## FUT8 (Alpha-(1,6)-fucosyltransferase), Gallus gallus

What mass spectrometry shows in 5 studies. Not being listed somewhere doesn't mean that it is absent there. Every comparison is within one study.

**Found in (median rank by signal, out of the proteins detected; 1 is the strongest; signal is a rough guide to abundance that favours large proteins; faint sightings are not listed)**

- bursa of Fabricius (Gallus gallus with Reticuloendotheliosis virus): rank 1800 of 5600 (1 study)
- brain: rank 3500 of 6300 (1 study)
- DT40 cells: rank 3900 of 6100 (1 study)

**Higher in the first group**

- day 15 vs day 1 of chondrogenic culture — chondrogenic micromass cultures from chicken embryonic limb bud chondroprogenitor cells — 1.9-fold (n=3)
- day 6 vs day 1 of chondrogenic culture — chondrogenic micromass cultures from chicken embryonic limb bud chondroprogenitor cells — 1.8-fold (n=3)

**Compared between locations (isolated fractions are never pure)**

- migrasomes (collagen) vs cell body — Gallus gallus embryo cells — 3.1-fold higher (n=3)